## Equus caballus Vacuolar protein-sorting-associated protein 36 (VPS36)

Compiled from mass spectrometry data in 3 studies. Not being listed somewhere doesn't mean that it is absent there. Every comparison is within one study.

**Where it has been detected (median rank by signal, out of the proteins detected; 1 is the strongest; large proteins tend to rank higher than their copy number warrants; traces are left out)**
- left atrium: #1100 of 4500 (1 study)
- right atrium: #1200 of 4800 (1 study)
- right ventricle: #1200 of 4600 (1 study)
- left ventricle: #1300 of 4500 (1 study)
- common digital extensor tendon: #2100 of 3800 (1 study)
- articular cartilage: #1900 of 3000 (1 study)
- deep digital flexor tendon: #2300 of 3900 (1 study)
- superficial digital flexor tendon: #2600 of 4600 (1 study)